## Proteome of mouse full-grown (germinal vesicle) oocytes (rows 1–434 of 2170)

Full-grown oocytes arrested at prophase I, with an intact nucleus called the germinal vesicle, were taken from the ovaries of young C57BL/6J females primed with gonadotropin. The zona pellucida was removed before whole oocytes were lysed and analysed by label-free mass spectrometry. These oocytes hold the maternal protein stockpile that carries the egg through fertilization and the first cleavages.

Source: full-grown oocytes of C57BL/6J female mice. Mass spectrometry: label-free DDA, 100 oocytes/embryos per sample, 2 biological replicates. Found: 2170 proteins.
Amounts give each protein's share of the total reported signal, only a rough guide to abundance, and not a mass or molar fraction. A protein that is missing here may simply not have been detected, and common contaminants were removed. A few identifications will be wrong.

| rank | gene name | share (%) | seen in |
| --- | --- | --- | --- |
| 1 | Padi6 | 9.4 | 2/2 |
| 2 | Ldhb | 8.4 | 2/2 |
| 3 | Uchl1 | 4.9 | 2/2 |
| 4 | Khdc3 | 2.9 | 2/2 |
| 5 | Actg1 | 2.9 | 2/2 |
| 6 | Hspa8 | 2.6 | 2/2 |
| 7 | Hsp90aa1 | 2.4 | 2/2 |
| 8 | Nlrp14 | 2 | 2/2 |
| 9 | Rps27a | 1.9 | 2/2 |
| 10 | Pdia3 | 1.8 | 2/2 |
| 11 | Tle6 | 1.8 | 2/2 |
| 12 | Nlrp5 | 1.7 | 2/2 |
| 13 | Uhrf1 | 1.7 | 2/2 |
| 14 | Skp1 | 1.7 | 2/2 |
| 15 | Hspa5 | 1.4 | 2/2 |
| 16 | Prdx1 | 1.4 | 2/2 |
| 17 | Dnmt1 | 1.3 | 2/2 |
| 18 | Tubb4b/Tubb4a | 1.2 | 2/2 |
| 19 | Hsp90b1 | 1.1 | 2/2 |
| 20 | Pla2g4c | 0.99 | 2/2 |
| 21 | Ywhaz | 0.82 | 2/2 |
| 22 | Pkm | 0.79 | 2/2 |
| 23 | Pebp1 | 0.79 | 2/2 |
| 24 | Npm2 | 0.68 | 2/2 |
| 25 | Tuba1b | 0.6 | 2/2 |
| 26 | Tuba1c | 0.57 | 2/2 |
| 27 | Sod1 | 0.55 | 2/2 |
| 28 | Gapdh | 0.5 | 2/2 |
| 29 | G6pdx | 0.47 | 2/2 |
| 30 | Ckb | 0.46 | 2/2 |
| 31 | Eef1a1 | 0.44 | 2/2 |
| 32 | Ybx2 | 0.44 | 2/2 |
| 33 | Rdx | 0.43 | 2/2 |
| 34 | Ooep | 0.42 | 2/2 |
| 35 | Hspd1 | 0.42 | 2/2 |
| 36 | Bpgm | 0.41 | 2/2 |
| 37 | Zbed3 | 0.38 | 2/2 |
| 38 | Gyg1 | 0.38 | 2/2 |
| 39 | Pecr | 0.34 | 2/2 |
| 40 | Tubb2b | 0.34 | 2/2 |
| 41 | Nudt5 | 0.33 | 2/2 |
| 42 | P4hb | 0.32 | 2/2 |
| 43 | Cltc | 0.31 | 2/2 |
| 44 | Hspe1 | 0.31 | 2/2 |
| 45 | Cfl1 | 0.3 | 2/2 |
| 46 | Aldh2 | 0.3 | 2/2 |
| 47 | Prdx2 | 0.29 | 2/2 |
| 48 | Stip1 | 0.29 | 2/2 |
| 49 | Aldh9a1 | 0.28 | 2/2 |
| 50 | Ppia | 0.28 | 2/2 |
| 51 | Calr | 0.27 | 2/2 |
| 52 | Calm3/Calm2/Calm1 | 0.27 | 2/2 |
| 53 | Uba1 | 0.26 | 2/2 |
| 54 | Nlrp4f | 0.26 | 2/2 |
| 55 | Spin1 | 0.24 | 2/2 |
| 56 | Aldoa | 0.24 | 2/2 |
| 57 | Oas1c | 0.24 | 2/2 |
| 58 | Aldh7a1 | 0.23 | 2/2 |
| 59 | Hsph1 | 0.22 | 2/2 |
| 60 | Vcp | 0.22 | 2/2 |
| 61 | Eef2 | 0.22 | 2/2 |
| 62 | Aass | 0.22 | 2/2 |
| 63 | Ywhaq | 0.22 | 2/2 |
| 64 | Gdpd1 | 0.21 | 2/2 |
| 65 | Mvp | 0.21 | 2/2 |
| 66 | Mtmr14 | 0.2 | 2/2 |
| 67 | Myh9 | 0.2 | 2/2 |
| 68 | Eno1 | 0.2 | 2/2 |
| 69 | Tubb5 | 0.2 | 2/2 |
| 70 | Gdi2 | 0.2 | 2/2 |
| 71 | St13 | 0.2 | 2/2 |
| 72 | Akr1b1 | 0.2 | 2/2 |
| 73 | Adss2 | 0.19 | 2/2 |
| 74 | Cryl1 | 0.18 | 2/2 |
| 75 | Flnb | 0.18 | 2/2 |
| 76 | Nap1l4 | 0.18 | 2/2 |
| 77 | Carhsp1 | 0.18 | 2/2 |
| 78 | Atp5f1a | 0.17 | 2/2 |
| 79 | Akr1a1 | 0.17 | 2/2 |
| 80 | Nudc | 0.17 | 2/2 |
| 81 | Mdh2 | 0.16 | 2/2 |
| 82 | Nsf | 0.16 | 2/2 |
| 83 | Hspa4 | 0.16 | 2/2 |
| 84 | Atp5f1b | 0.16 | 2/2 |
| 85 | Aif1l | 0.15 | 1/2 |
| 86 | Pdcd6ip | 0.15 | 2/2 |
| 87 | Ube2d3 | 0.15 | 2/2 |
| 88 | Actc1/Acta1/Actg2/… | 0.14 | 1/2 |
| 89 | Hsp90ab1 | 0.14 | 2/2 |
| 90 | Actn4 | 0.14 | 2/2 |
| 91 | Pdia6 | 0.14 | 2/2 |
| 92 | Cfl2 | 0.14 | 2/2 |
| 93 | Pdia4 | 0.14 | 2/2 |
| 94 | Igf2bp2 | 0.13 | 2/2 |
| 95 | Tpd52 | 0.13 | 2/2 |
| 96 | Anxa7 | 0.13 | 2/2 |
| 97 | Kpnb1 | 0.13 | 2/2 |
| 98 | Rufy1 | 0.13 | 2/2 |
| 99 | Cct2 | 0.12 | 2/2 |
| 100 | Prdx4 | 0.12 | 2/2 |
| 101 | Ecpas | 0.12 | 2/2 |
| 102 | Canx | 0.12 | 2/2 |
| 103 | Prdx5 | 0.12 | 2/2 |
| 104 | Tubb2a | 0.12 | 2/2 |
| 105 | Acta1/Actc1/Actg2/… | 0.12 | 1/2 |
| 106 | Lsm14b | 0.12 | 2/2 |
| 107 | Plaa | 0.12 | 2/2 |
| 108 | Acat1 | 0.12 | 2/2 |
| 109 | Paox | 0.12 | 2/2 |
| 110 | Nlrp9b | 0.12 | 2/2 |
| 111 | Vapa | 0.11 | 2/2 |
| 112 | Ddx19a | 0.11 | 2/2 |
| 113 | Ywhae | 0.11 | 2/2 |
| 114 | Hyou1 | 0.11 | 2/2 |
| 115 | Akap12 | 0.11 | 2/2 |
| 116 | Eif5a | 0.11 | 2/2 |
| 117 | Eea1 | 0.11 | 2/2 |
| 118 | Tacc3 | 0.11 | 2/2 |
| 119 | Hspa9 | 0.11 | 2/2 |
| 120 | Cpeb1 | 0.11 | 2/2 |
| 121 | Ywhag | 0.11 | 2/2 |
| 122 | Anxa6 | 0.11 | 2/2 |
| 123 | Myl6 | 0.1 | 2/2 |
| 124 | Sugt1 | 0.1 | 2/2 |
| 125 | Tpt1 | 0.1 | 2/2 |
| 126 | Cct8 | 0.1 | 2/2 |
| 127 | Cand1 | 0.1 | 2/2 |
| 128 | Tmsb10 | 0.1 | 1/2 |
| 129 | Ddx6 | 0.099 | 2/2 |
| 130 | Ak2 | 0.098 | 2/2 |
| 131 | Eif4enif1 | 0.097 | 2/2 |
| 132 | Rnf114 | 0.097 | 2/2 |
| 133 | Apeh | 0.097 | 2/2 |
| 134 | Cct5 | 0.094 | 2/2 |
| 135 | Eloc | 0.094 | 2/2 |
| 136 | Tpi1 | 0.092 | 2/2 |
| 137 | Pfn1 | 0.092 | 2/2 |
| 138 | Cct6a | 0.092 | 2/2 |
| 139 | Dppa5a | 0.091 | 2/2 |
| 140 | Gda | 0.091 | 2/2 |
| 141 | Cul1 | 0.09 | 2/2 |
| 142 | Arhgdia | 0.09 | 2/2 |
| 143 | Tkt | 0.087 | 2/2 |
| 144 | Cox4i1 | 0.086 | 2/2 |
| 145 | Dync1h1 | 0.085 | 2/2 |
| 146 | Fabp5 | 0.085 | 2/2 |
| 147 | Astl | 0.085 | 2/2 |
| 148 | Eef1d | 0.085 | 2/2 |
| 149 | Igf2bp3 | 0.078 | 2/2 |
| 150 | Txndc5 | 0.078 | 2/2 |
| 151 | Ube2k | 0.076 | 2/2 |
| 152 | Rplp2 | 0.075 | 2/2 |
| 153 | Ldhc | 0.075 | 2/2 |
| 154 | Cct3 | 0.074 | 2/2 |
| 155 | Tomm34 | 0.073 | 2/2 |
| 156 | Thop1 | 0.073 | 2/2 |
| 157 | Pls1 | 0.073 | 2/2 |
| 158 | Ogdh | 0.072 | 2/2 |
| 159 | Ran | 0.072 | 2/2 |
| 160 | Gpi | 0.071 | 2/2 |
| 161 | Ak4 | 0.071 | 2/2 |
| 162 | Park7 | 0.071 | 2/2 |
| 163 | Ddb1 | 0.07 | 2/2 |
| 164 | Pdcd5 | 0.07 | 2/2 |
| 165 | Cops4 | 0.069 | 2/2 |
| 166 | Rpe | 0.069 | 2/2 |
| 167 | Pgk1 | 0.069 | 2/2 |
| 168 | Pcbp1 | 0.069 | 2/2 |
| 169 | Mecr | 0.069 | 2/2 |
| 170 | Cct7 | 0.068 | 2/2 |
| 171 | Flna | 0.068 | 2/2 |
| 172 | Tcp1 | 0.068 | 2/2 |
| 173 | Myh11 | 0.068 | 2/2 |
| 174 | Gmds | 0.068 | 2/2 |
| 175 | Wdr1 | 0.067 | 2/2 |
| 176 | Dld | 0.067 | 2/2 |
| 177 | Uba6 | 0.066 | 2/2 |
| 178 | Kpna2 | 0.066 | 2/2 |
| 179 | Map4 | 0.065 | 2/2 |
| 180 | Eif4a1 | 0.064 | 2/2 |
| 181 | Mif | 0.063 | 2/2 |
| 182 | Ybx3 | 0.063 | 2/2 |
| 183 | Rad23b | 0.061 | 2/2 |
| 184 | Ada | 0.06 | 2/2 |
| 185 | Atox1 | 0.06 | 2/2 |
| 186 | Phb1 | 0.06 | 2/2 |
| 187 | Arg2 | 0.059 | 2/2 |
| 188 | Zar1 | 0.059 | 2/2 |
| 189 | Nasp | 0.058 | 2/2 |
| 190 | Cct4 | 0.058 | 2/2 |
| 191 | Glrx | 0.058 | 2/2 |
| 192 | Immt | 0.058 | 2/2 |
| 193 | Actb | 0.057 | 1/2 |
| 194 | Rplp1 | 0.057 | 2/2 |
| 195 | Nexn | 0.055 | 2/2 |
| 196 | Dynll1 | 0.055 | 2/2 |
| 197 | Dstn | 0.055 | 2/2 |
| 198 | Ube2g1 | 0.055 | 2/2 |
| 199 | Slc25a5 | 0.054 | 2/2 |
| 200 | Myl12b/Myl9 | 0.054 | 2/2 |
| 201 | Vdac3 | 0.053 | 2/2 |
| 202 | Creld2 | 0.053 | 2/2 |
| 203 | Akr7a2 | 0.052 | 2/2 |
| 204 | Rab11b | 0.052 | 2/2 |
| 205 | Nlrp4a | 0.05 | 2/2 |
| 206 | Psmd5 | 0.05 | 2/2 |
| 207 | Otub1 | 0.049 | 2/2 |
| 208 | Gstp1/Gstp2 | 0.049 | 2/2 |
| 209 | Pfdn2 | 0.049 | 2/2 |
| 210 | Dnaja2 | 0.048 | 2/2 |
| 211 | Ywhab | 0.047 | 2/2 |
| 212 | Gstm5 | 0.047 | 2/2 |
| 213 | Jpt2 | 0.047 | 2/2 |
| 214 | Nsfl1c | 0.047 | 2/2 |
| 215 | Naca | 0.047 | 2/2 |
| 216 | Cops7a | 0.047 | 2/2 |
| 217 | Idh3a | 0.046 | 2/2 |
| 218 | Ppp2r1a | 0.046 | 2/2 |
| 219 | Ptges3 | 0.046 | 2/2 |
| 220 | Chchd2 | 0.046 | 2/2 |
| 221 | Ipo5 | 0.046 | 2/2 |
| 222 | Usp9x | 0.045 | 2/2 |
| 223 | Zp3 | 0.045 | 2/2 |
| 224 | Rab14 | 0.045 | 2/2 |
| 225 | H2aj/H2ac12/H2ac15/… | 0.044 | 1/2 |
| 226 | Calu | 0.044 | 2/2 |
| 227 | Rab1a | 0.043 | 2/2 |
| 228 | Cse1l | 0.043 | 2/2 |
| 229 | Pcna | 0.043 | 2/2 |
| 230 | Afg3l2 | 0.043 | 2/2 |
| 231 | Ggct | 0.043 | 2/2 |
| 232 | Pitrm1 | 0.043 | 2/2 |
| 233 | Bsg | 0.042 | 2/2 |
| 234 | Eef1b | 0.042 | 2/2 |
| 235 | Rpn1 | 0.042 | 2/2 |
| 236 | Aifm1 | 0.042 | 2/2 |
| 237 | Acox3 | 0.042 | 2/2 |
| 238 | Atp2a2 | 0.042 | 2/2 |
| 239 | Tubb6 | 0.041 | 2/2 |
| 240 | Slc25a31 | 0.041 | 2/2 |
| 241 | Tsc22d1 | 0.04 | 2/2 |
| 242 | Rars1 | 0.04 | 2/2 |
| 243 | Lonp1 | 0.04 | 2/2 |
| 244 | Copa | 0.039 | 2/2 |
| 245 | Oas1d | 0.039 | 2/2 |
| 246 | Marchf5 | 0.039 | 2/2 |
| 247 | Cops2 | 0.038 | 2/2 |
| 248 | Txnrd1 | 0.038 | 2/2 |
| 249 | Cyb5b | 0.038 | 2/2 |
| 250 | Pacsin2 | 0.038 | 2/2 |
| 251 | Fbp1 | 0.037 | 2/2 |
| 252 | Rpsa | 0.037 | 2/2 |
| 253 | Atg16l1 | 0.036 | 2/2 |
| 254 | Pafah1b1 | 0.036 | 2/2 |
| 255 | Rbpms2 | 0.036 | 2/2 |
| 256 | Ncl | 0.036 | 2/2 |
| 257 | Tuba4a | 0.036 | 2/2 |
| 258 | Mdh1 | 0.036 | 2/2 |
| 259 | Lrpap1 | 0.036 | 2/2 |
| 260 | Psmd9 | 0.036 | 2/2 |
| 261 | Eef1g | 0.035 | 2/2 |
| 262 | Gps1 | 0.035 | 2/2 |
| 263 | Ktn1 | 0.035 | 2/2 |
| 264 | Eprs1 | 0.035 | 2/2 |
| 265 | Rab7a | 0.035 | 2/2 |
| 266 | Dnm1l | 0.035 | 2/2 |
| 267 | Nlrp9a | 0.035 | 2/2 |
| 268 | Dnaja4 | 0.034 | 2/2 |
| 269 | C1qbp | 0.034 | 2/2 |
| 270 | Rhpn2 | 0.034 | 2/2 |
| 271 | Tbca | 0.034 | 2/2 |
| 272 | Dnaja1 | 0.034 | 2/2 |
| 273 | Nlrp4b | 0.034 | 2/2 |
| 274 | Cnn3 | 0.034 | 2/2 |
| 275 | G3bp2 | 0.033 | 2/2 |
| 276 | Cdv3 | 0.033 | 2/2 |
| 277 | Hint1 | 0.033 | 2/2 |
| 278 | Cox5a | 0.033 | 2/2 |
| 279 | Akap1 | 0.032 | 2/2 |
| 280 | Nucb1 | 0.032 | 2/2 |
| 281 | Fam3c | 0.032 | 2/2 |
| 282 | Anp32b | 0.032 | 2/2 |
| 283 | Rab3gap1 | 0.032 | 2/2 |
| 284 | Ap1b1 | 0.032 | 2/2 |
| 285 | Uchl3/Uchl4 | 0.032 | 2/2 |
| 286 | Tpd52l2 | 0.032 | 2/2 |
| 287 | Ranbp1 | 0.031 | 2/2 |
| 288 | Psmf1 | 0.031 | 2/2 |
| 289 | Sumo3 | 0.031 | 2/2 |
| 290 | Mthfd1 | 0.031 | 2/2 |
| 291 | Tuba3a | 0.031 | 2/2 |
| 292 | Actr3 | 0.031 | 2/2 |
| 293 | Uso1 | 0.031 | 2/2 |
| 294 | Afdn | 0.031 | 2/2 |
| 295 | Plin3 | 0.031 | 2/2 |
| 296 | Btf3l4 | 0.031 | 2/2 |
| 297 | Atp6v1b2 | 0.031 | 2/2 |
| 298 | Pabpc1 | 0.031 | 2/2 |
| 299 | Jpt1 | 0.031 | 2/2 |
| 300 | Edc4 | 0.031 | 2/2 |
| 301 | Glrx3 | 0.031 | 2/2 |
| 302 | Clta | 0.03 | 2/2 |
| 303 | Vbp1 | 0.03 | 2/2 |
| 304 | Myo5b | 0.03 | 2/2 |
| 305 | Cltb | 0.03 | 2/2 |
| 306 | Pgam1 | 0.03 | 2/2 |
| 307 | Sub1 | 0.03 | 2/2 |
| 308 | Atp6v1a | 0.029 | 2/2 |
| 309 | Rab2a | 0.029 | 2/2 |
| 310 | Qars1 | 0.029 | 2/2 |
| 311 | Vat1 | 0.029 | 2/2 |
| 312 | Sh3bgrl3 | 0.029 | 2/2 |
| 313 | Cs | 0.029 | 2/2 |
| 314 | Rpl12 | 0.029 | 2/2 |
| 315 | Ppa1 | 0.028 | 2/2 |
| 316 | Rps12 | 0.028 | 2/2 |
| 317 | Rps2 | 0.028 | 2/2 |
| 318 | Pfdn5 | 0.028 | 2/2 |
| 319 | Atp1a1 | 0.028 | 2/2 |
| 320 | Gdf9 | 0.028 | 2/2 |
| 321 | Elob | 0.028 | 2/2 |
| 322 | Fh | 0.028 | 2/2 |
| 323 | Cops3 | 0.028 | 2/2 |
| 324 | Lrrc47 | 0.027 | 2/2 |
| 325 | Pycr3 | 0.027 | 2/2 |
| 326 | Adprh | 0.027 | 2/2 |
| 327 | Usp5 | 0.027 | 2/2 |
| 328 | Cops8 | 0.027 | 2/2 |
| 329 | Isyna1 | 0.027 | 2/2 |
| 330 | Pafah1b3 | 0.027 | 2/2 |
| 331 | Rpl6 | 0.027 | 2/2 |
| 332 | Eif2s3x/Eif2s3y | 0.027 | 2/2 |
| 333 | Miox | 0.026 | 2/2 |
| 334 | Dlgap4 | 0.026 | 2/2 |
| 335 | Pgs1 | 0.026 | 2/2 |
| 336 | Hdlbp | 0.026 | 2/2 |
| 337 | Grhpr | 0.026 | 2/2 |
| 338 | Lsm5 | 0.026 | 2/2 |
| 339 | Cdc42 | 0.026 | 2/2 |
| 340 | Naxe | 0.026 | 2/2 |
| 341 | Rps19 | 0.026 | 2/2 |
| 342 | Pfdn6 | 0.026 | 2/2 |
| 343 | Gatd3 | 0.026 | 2/2 |
| 344 | Gnpda2 | 0.025 | 2/2 |
| 345 | Uqcrc1 | 0.025 | 2/2 |
| 346 | Fxr1 | 0.025 | 2/2 |
| 347 | Uqcrc2 | 0.025 | 2/2 |
| 348 | Pgls | 0.025 | 2/2 |
| 349 | Dynll2 | 0.025 | 2/2 |
| 350 | Idh1 | 0.025 | 2/2 |
| 351 | Ndufa4 | 0.025 | 2/2 |
| 352 | Dppa3 | 0.025 | 2/2 |
| 353 | Ddx4 | 0.025 | 2/2 |
| 354 | Hadha | 0.024 | 2/2 |
| 355 | Mtpn | 0.024 | 2/2 |
| 356 | Prkcsh | 0.024 | 2/2 |
| 357 | Rplp0 | 0.024 | 2/2 |
| 358 | Rbbp7 | 0.024 | 2/2 |
| 359 | Eif4e1b | 0.024 | 2/2 |
| 360 | Fam151a | 0.024 | 2/2 |
| 361 | Dlat | 0.024 | 2/2 |
| 362 | Cisd1 | 0.024 | 2/2 |
| 363 | Dnajc7 | 0.024 | 2/2 |
| 364 | Psmc6 | 0.024 | 2/2 |
| 365 | Ube2n | 0.024 | 2/2 |
| 366 | Fmnl3 | 0.024 | 2/2 |
| 367 | Ddx3x/D1Pas1 | 0.024 | 2/2 |
| 368 | Nap1l1 | 0.024 | 2/2 |
| 369 | Ubqln1 | 0.024 | 2/2 |
| 370 | Fahd2a | 0.024 | 2/2 |
| 371 | Eif5 | 0.024 | 2/2 |
| 372 | Dlst | 0.024 | 2/2 |
| 373 | Cox5b | 0.023 | 2/2 |
| 374 | Ahsa1 | 0.023 | 2/2 |
| 375 | Hspa4l | 0.023 | 2/2 |
| 376 | Igbp1 | 0.023 | 2/2 |
| 377 | Lrrc59 | 0.023 | 2/2 |
| 378 | Myo1b | 0.023 | 2/2 |
| 379 | Psmc1 | 0.023 | 2/2 |
| 380 | Rps8 | 0.023 | 2/2 |
| 381 | Cops5 | 0.023 | 2/2 |
| 382 | Tmem14c | 0.023 | 2/2 |
| 383 | Tacc2 | 0.023 | 2/2 |
| 384 | Pfdn1 | 0.023 | 2/2 |
| 385 | Ahcy | 0.023 | 2/2 |
| 386 | Chchd3 | 0.023 | 2/2 |
| 387 | Eif2s2 | 0.022 | 2/2 |
| 388 | Galm | 0.022 | 2/2 |
| 389 | Arl8b | 0.022 | 2/2 |
| 390 | Cyb5a | 0.022 | 2/2 |
| 391 | Nutf2 | 0.022 | 2/2 |
| 392 | Copb1 | 0.022 | 2/2 |
| 393 | H2ac20/Hist2h2aa1 | 0.022 | 1/2 |
| 394 | Capzb | 0.022 | 2/2 |
| 395 | Daglb | 0.022 | 2/2 |
| 396 | Opa1 | 0.022 | 2/2 |
| 397 | Hpcal1 | 0.022 | 2/2 |
| 398 | Cd9 | 0.021 | 2/2 |
| 399 | Rab6a | 0.021 | 2/2 |
| 400 | Psmc3 | 0.021 | 2/2 |
| 401 | Fip1l1 | 0.021 | 2/2 |
| 402 | Get3 | 0.021 | 2/2 |
| 403 | Psmc2 | 0.021 | 2/2 |
| 404 | Ski | 0.021 | 2/2 |
| 405 | Adk | 0.021 | 2/2 |
| 406 | Gsta4 | 0.021 | 2/2 |
| 407 | Rpn2 | 0.021 | 2/2 |
| 408 | Pc | 0.021 | 2/2 |
| 409 | Rab1b | 0.02 | 2/2 |
| 410 | Upf1 | 0.02 | 2/2 |
| 411 | Ywhah | 0.02 | 2/2 |
| 412 | Cdk1 | 0.02 | 2/2 |
| 413 | Rhoa | 0.02 | 2/2 |
| 414 | Hnrnpk | 0.02 | 2/2 |
| 415 | Atp6v1f | 0.02 | 2/2 |
| 416 | Aco2 | 0.02 | 2/2 |
| 417 | Rps3 | 0.02 | 2/2 |
| 418 | Rpl4 | 0.02 | 2/2 |
| 419 | Ddx1 | 0.02 | 2/2 |
| 420 | Ubr4 | 0.02 | 2/2 |
| 421 | Mtco2 | 0.02 | 2/2 |
| 422 | Gcat | 0.02 | 2/2 |
| 423 | Pex14 | 0.02 | 2/2 |
| 424 | Cast | 0.02 | 2/2 |
| 425 | Eci1 | 0.02 | 2/2 |
| 426 | Psap | 0.02 | 2/2 |
| 427 | Rps17 | 0.02 | 2/2 |
| 428 | Vamp7 | 0.02 | 2/2 |
| 429 | Dctn2 | 0.02 | 2/2 |
| 430 | Nipsnap2 | 0.02 | 2/2 |
| 431 | Dcaf8 | 0.02 | 2/2 |
| 432 | Rab3gap2 | 0.02 | 2/2 |
| 433 | Cops6 | 0.02 | 2/2 |
| 434 | Rpl23a | 0.02 | 2/2 |

The subcortical maternal complex dominates the top of the list: PADI6, KHDC3, TLE6, NLRP5 and OOEP, together with NLRP14 and nucleoplasmin-2, all maternal-effect factors needed for early embryo development. DNMT1 and UHRF1 are also abundant, consistent with the oocyte storing the machinery that maintains DNA methylation through cleavage. Lactate dehydrogenase B ranks second.